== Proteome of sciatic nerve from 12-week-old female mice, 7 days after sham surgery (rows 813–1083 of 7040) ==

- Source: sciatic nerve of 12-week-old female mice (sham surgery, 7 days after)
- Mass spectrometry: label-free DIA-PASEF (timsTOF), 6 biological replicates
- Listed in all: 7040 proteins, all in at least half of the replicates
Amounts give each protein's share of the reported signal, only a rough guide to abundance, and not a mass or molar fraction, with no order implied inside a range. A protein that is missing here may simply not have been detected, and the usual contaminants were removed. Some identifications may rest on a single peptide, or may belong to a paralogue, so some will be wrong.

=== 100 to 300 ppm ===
Abhd12 (Lysophosphatidylserine lipase ABHD12); Acat2 (Acetyl-CoA acetyltransferase, cytosolic); Acp1 (Low molecular weight phosphotyrosine protein phosphatase); Adipoq (Adiponectin); Adss2 (Adenylosuccinate synthetase isozyme 2); Ahsa1 (Activator of 90 kDa heat shock protein ATPase homolog 1); Aldh7a1 (Alpha-aminoadipic semialdehyde dehydrogenase); Alox5ap (Arachidonate 5-lipoxygenase-activating protein); Alyref/Alyref2 (THO complex subunit 4); Ank2 (Ankyrin-2); Anxa11 (Annexin A11); Aoc2/Aoc3 (Amine oxidase [copper-containing] 2); Ap1b1/Ap2b1 (AP-1 complex subunit beta-1); Ap2a2 (AP-2 complex subunit alpha-2); Ap2b1 (AP-2 complex subunit beta); Api5 (Apoptosis inhibitor 5); Apoh (Beta-2-glycoprotein 1); Aprt (Adenine phosphoribosyltransferase); Arhgdib (Rho GDP-dissociation inhibitor 2); Arl3 (ADP-ribosylation factor-like protein 3); Arl8b (ADP-ribosylation factor-like protein 8B); Asah1 (Acid ceramidase); Aspa (Aspartoacylase).
Asph (Aspartyl/asparaginyl beta-hydroxylase); Atic (Bifunctional purine biosynthesis protein ATIC); Atp5me (ATP synthase F(0) complex subunit e, mitochondrial); Atp5pf (ATP synthase peripheral stalk subunit F6, mitochondrial); Atp6v0c (V-type proton ATPase 16 kDa proteolipid subunit c); Atp6v1h (V-type proton ATPase subunit H); Avil (Advillin); Blvra (Biliverdin reductase A); Bpnt1 (3'(2'),5'-bisphosphate nucleotidase 1); C1qa (Complement C1q subcomponent subunit A); C1qb (Complement C1q subcomponent subunit B); C1qc (Complement C1q subcomponent subunit C); Calb2 (Calretinin); Camk2d (Calcium/calmodulin-dependent protein kinase type II subunit delta); Capn1 (Calpain-1 catalytic subunit); Capza2 (F-actin-capping protein subunit alpha-2); Cav2 (Caveolin-2); Cbr1 (Carbonyl reductase [NADPH] 1); Cbx1/Cbx3 (Chromobox protein homolog 1); Cct6b (T-complex protein 1 subunit zeta-2); Cct7 (T-complex protein 1 subunit eta); Cd151 (CD151 antigen); Cd47 (Leukocyte surface antigen CD47).
Cdh1 (Cadherin-1); Cend1 (Cell cycle exit and neuronal differentiation protein 1); Cfb (Complement factor B); Chchd3 (MICOS complex subunit Mic19); Chmp4b (Charged multivesicular body protein 4b); Ckap5 (Cytoskeleton-associated protein 5); Clic4 (Chloride intracellular channel protein 4); Clta (Clathrin light chain A); Cnn2/Cnn3 (Calponin-2); Cnn3 (Calponin-3); Cobll1 (Cordon-bleu protein-like 1); Col28a1 (Collagen alpha-1(XXVIII) chain); Comp/Thbs4 (Cartilage oligomeric matrix protein); Comt (Catechol O-methyltransferase); Copb1 (Coatomer subunit beta); Cope (Coatomer subunit epsilon); Cox5a (Cytochrome c oxidase subunit 5A, mitochondrial); Cox5b (Cytochrome c oxidase subunit 5B, mitochondrial); Cpne1/Cpne3 (Copine-1); Crip1 (Cysteine-rich protein 1); Ctnnd1 (Catenin delta-1); Ctsh (Pro-cathepsin H); Cttn (Src substrate cortactin).
Cyc1 (Cytochrome c1, heme protein, mitochondrial); Cyfip1/Cyfip2 (Cytoplasmic FMR1-interacting protein 1); Dbn1 (Drebrin); Dbnl (Drebrin-like protein); Dclk1 (Serine/threonine-protein kinase DCLK1); Ddx17/Ddx5 (Probable ATP-dependent RNA helicase DDX17); Ddx39a/Ddx39b (ATP-dependent RNA helicase DDX39A); Ddx3x/Ddx3y (ATP-dependent RNA helicase DDX3X); Ddx5 (Probable ATP-dependent RNA helicase DDX5); Dnpep (Aspartyl aminopeptidase); Dst (Dystonin); Dusp3 (Dual specificity protein phosphatase 3); Dync1i2 (Cytoplasmic dynein 1 intermediate chain 2); Dync1li1 (Cytoplasmic dynein 1 light intermediate chain 1); Echs1 (Enoyl-CoA hydratase, mitochondrial); Eef1a2 (Elongation factor 1-alpha 2); Efhd1/Efhd2 (EF-hand domain-containing protein D1); Efhd2 (EF-hand domain-containing protein D2); Eftud2 (116 kDa U5 small nuclear ribonucleoprotein component); Eif3l (Eukaryotic translation initiation factor 3 subunit L); Eif4h (Eukaryotic translation initiation factor 4H); Eloc (Elongin-C); Eml2 (Echinoderm microtubule-associated protein-like 2).
Epdr1 (Mammalian ependymin-related protein 1); Ephb3 (Ephrin type-B receptor 3); Ephx1 (Epoxide hydrolase 1); Erp29 (Endoplasmic reticulum resident protein 29); Esyt1 (Extended synaptotagmin-1); Etfdh (Electron transfer flavoprotein-ubiquinone oxidoreductase, mitochondrial); F2 (Prothrombin); Fabp3 (Fatty acid-binding protein, heart); Fbl (rRNA 2'-O-methyltransferase fibrillarin); Fbln2 (Fibulin-2); Fbn2 (Fibrillin-2); Fbxo2 (F-box only protein 2); Fdps (Farnesyl pyrophosphate synthase); Fetub (Fetuin-B); Fgf1 (Fibroblast growth factor 1); Fkbp3 (Peptidyl-prolyl cis-trans isomerase FKBP3); Flnc (Filamin-C); Flot2 (Flotillin-2); Fyn/Yes1 (Tyrosine-protein kinase Fyn); G6pd2/G6pdx (Glucose-6-phosphate 1-dehydrogenase 2); Galk2 (N-acetylgalactosamine kinase); Gclm (Glutamate--cysteine ligase regulatory subunit); Glipr2 (Golgi-associated plant pathogenesis-related protein 1).
Glrx3 (Glutaredoxin-3); Gna13 (Guanine nucleotide-binding protein subunit alpha-13); Gpm6b (Neuronal membrane glycoprotein M6-b); Gstm5 (Glutathione S-transferase Mu 5); Gsto1 (Glutathione S-transferase omega-1); Gyg1 (Glycogenin-1); H2-Q10/H2-Q8 (H-2 class I histocompatibility antigen, Q10 alpha chain); Hars1/Hars2 (Histidine--tRNA ligase, cytoplasmic); Hdgf (Hepatoma-derived growth factor); Hdlbp (Vigilin); Hmgcs1 (Hydroxymethylglutaryl-CoA synthase, cytoplasmic); Hnrnpa0 (Heterogeneous nuclear ribonucleoprotein A0); Hsd17b11 (Estradiol 17-beta-dehydrogenase 11); Igfbp7 (Insulin-like growth factor-binding protein 7); Ikbip (Inhibitor of nuclear factor kappa-B kinase-interacting protein); Impa1 (Inositol monophosphatase 1); Iqgap2 (Ras GTPase-activating-like protein IQGAP2); Isg15 (Ubiquitin-like protein ISG15); Kars1 (Lysine--tRNA ligase); Klc1 (Kinesin light chain 1); Klc2 (Kinesin light chain 2); Lama5 (Laminin subunit alpha-5); Lbr (Delta(14)-sterol reductase LBR).
Lgmn (Legumain); Lin7a/Lin7b/Lin7c (Protein lin-7 homolog A); Lman1 (Protein ERGIC-53); Lsp1 (Lymphocyte-specific protein 1); Lta4h (Leukotriene A-4 hydrolase); Lyz2 (Lysozyme C-2); Mapk10/Mapk8/Mapk9 (Mitogen-activated protein kinase 10); Mapre1 (Microtubule-associated protein RP/EB family member 1); Mapt (Microtubule-associated protein tau); Me1 (NADP-dependent malic enzyme); Mfap5 (Microfibrillar-associated protein 5); Mtap (S-methyl-5'-thioadenosine phosphorylase); Mtarc2 (Mitochondrial amidoxime reducing component 2); Mup1/Mup11/Mup17/… (Major urinary protein 1); Myo1a/Myo1b (Unconventional myosin-Ia); Nans (N-acetylneuraminate-9-phosphate synthase); Napa (Alpha-soluble NSF attachment protein); Napg (Gamma-soluble NSF attachment protein); Ndufb3 (NADH dehydrogenase [ubiquinone] 1 beta subcomplex subunit 3); Ndufs3 (NADH dehydrogenase [ubiquinone] iron-sulfur protein 3, mitochondrial); Nipsnap1 (Protein NipSnap homolog 1); Nipsnap2 (Protein NipSnap homolog 2); Npepps (Puromycin-sensitive aminopeptidase).
Nsfl1c (NSFL1 cofactor p47); Nt5c3a (Cytosolic 5'-nucleotidase 3A); Nucks1 (Nuclear ubiquitous casein and cyclin-dependent kinase substrate 1); Nup85 (Nuclear pore complex protein Nup85); Nutf2 (Nuclear transport factor 2); Oat (Ornithine aminotransferase, mitochondrial); Oxct1 (Succinyl-CoA:3-ketoacid coenzyme A transferase 1, mitochondrial); Pa2g4 (Proliferation-associated protein 2G4); Pabpc1 (Polyadenylate-binding protein 1); Pak1/Pak2/Pak3 (Serine/threonine-protein kinase PAK 1); Pals2 (Protein PALS2); Pcbp2/Pcbp3 (Poly(rC)-binding protein 2); Pcolce (Procollagen C-endopeptidase enhancer 1); Pdcd6ip (Programmed cell death 6-interacting protein); Pdlim1 (PDZ and LIM domain protein 1); Pdxk (Pyridoxal kinase); Pfkm (ATP-dependent 6-phosphofructokinase, muscle type); Pgam2 (Phosphoglycerate mutase 2); Pgp (Glycerol-3-phosphate phosphatase); Pgrmc1 (Membrane-associated progesterone receptor component 1); Phpt1 (14 kDa phosphohistidine phosphatase); Picalm/Snap91 (Phosphatidylinositol-binding clathrin assembly protein); Plin1 (Perilipin-1).
Ppa1 (Inorganic pyrophosphatase); Ppp1cb (Serine/threonine-protein phosphatase PP1-beta catalytic subunit); Ppp3r1 (Calcineurin subunit B type 1); Prkcsh (Glucosidase 2 subunit beta); Prune1 (Exopolyphosphatase PRUNE1); Prxl2a (Peroxiredoxin-like 2A); Psat1 (Phosphoserine aminotransferase); Psma3 (Proteasome subunit alpha type-3); Psmb2 (Proteasome subunit beta type-2); Psmb3 (Proteasome subunit beta type-3); Psmc2 (26S proteasome regulatory subunit 7); Psme2 (Proteasome activator complex subunit 2); Ptpn6 (Tyrosine-protein phosphatase non-receptor type 6); Pxn (Paxillin); Qdpr (Dihydropteridine reductase); Rab13/Rab3a/Rab3b/… (Ras-related protein Rab-13); Rab35 (Ras-related protein Rab-35); Rab5b (Ras-related protein Rab-5B); Rab8b (Ras-related protein Rab-8B); Rap2a/Rap2b/Rap2c (Ras-related protein Rap-2a); Rdx (Radixin); Rpl21 (Large ribosomal subunit protein eL21); Rpl29 (Large ribosomal subunit protein eL29).
Rpl32 (Large ribosomal subunit protein eL32); Rps10 (Small ribosomal subunit protein eS10); Rps12 (Small ribosomal subunit protein eS12); Rps17 (Small ribosomal subunit protein eS17); Rtn1 (Reticulon-1); S100a13 (Protein S100-A13); Safb (Scaffold attachment factor B1); Samhd1 (Deoxynucleoside triphosphate triphosphohydrolase SAMHD1); Sbf2 (Myotubularin-related protein 13); Sdhb (Succinate dehydrogenase [ubiquinone] iron-sulfur subunit, mitochondrial); Sec23a (Protein transport protein Sec23A); Septin6 (Septin-6); Serbp1 (SERPINE1 mRNA-binding protein 1); Serpina6 (Corticosteroid-binding globulin); Serping1 (Plasma protease C1 inhibitor); Set (Protein SET); Sfpq (Splicing factor, proline- and glutamine-rich); Sgpl1 (Sphingosine-1-phosphate lyase 1); Sh3pxd2a (SH3 and PX domain-containing protein 2A); Skp1 (S-phase kinase-associated protein 1); Slc25a11 (Mitochondrial 2-oxoglutarate/malate carrier protein); Slc3a2 (Amino acid transporter heavy chain SLC3A2); Snd1 (Staphylococcal nuclease domain-containing protein 1).
Snrpd2 (Small nuclear ribonucleoprotein Sm D2); Snta1 (Alpha-1-syntrophin); Snx12/Snx3 (Sorting nexin-12); Snx2 (Sorting nexin-2); Snx3 (Sorting nexin-3); Sord (Sorbitol dehydrogenase); Spcs2 (Signal peptidase complex subunit 2); Spr (Sepiapterin reductase); Srsf7 (Serine/arginine-rich splicing factor 7); Ssb (Lupus La protein homolog); Ssr4 (Translocon-associated protein subunit delta); Stat3 (Signal transducer and activator of transcription 3); Stmn2 (Stathmin-2); Stx7 (Syntaxin-7); Sucla2 (Succinate--CoA ligase [ADP-forming] subunit beta, mitochondrial); Suclg1 (Succinate--CoA ligase [ADP/GDP-forming] subunit alpha, mitochondrial); Tagln3 (Transgelin-3); Tardbp (TAR DNA-binding protein 43); Tex264 (Testis-expressed protein 264 homolog); Tmed2 (Transmembrane emp24 domain-containing protein 2); Tmsb4x (Thymosin beta-4); Tpm2 (Tropomyosin beta chain); Trim28 (Transcription intermediary factor 1-beta).
Ttc7b (Tetratricopeptide repeat protein 7B); Txnl1 (Thioredoxin-like protein 1); Txnrd1 (Thioredoxin reductase 1, cytoplasmic); U2af1 (Splicing factor U2AF 35 kDa subunit); Uaca (Uveal autoantigen with coiled-coil domains and ankyrin repeats); Ube2m (NEDD8-conjugating enzyme Ubc12); Ugdh (UDP-glucose 6-dehydrogenase); Uqcrfs1 (Cytochrome b-c1 complex subunit Rieske, mitochondrial); Uso1 (General vesicular transport factor p115); Usp14 (Ubiquitin carboxyl-terminal hydrolase 14); Usp9x (Ubiquitin carboxyl-terminal hydrolase 9X); Vamp2/Vamp3 (Vesicle-associated membrane protein 2); Vapa/Vapb (Vesicle-associated membrane protein-associated protein A); Vapb (Vesicle-associated membrane protein-associated protein B); Vps26a (Vacuolar protein sorting-associated protein 26A); Vps29 (Vacuolar protein sorting-associated protein 29); Wars1 (Tryptophan--tRNA ligase, cytoplasmic); Yars1 (Tyrosine--tRNA ligase, cytoplasmic).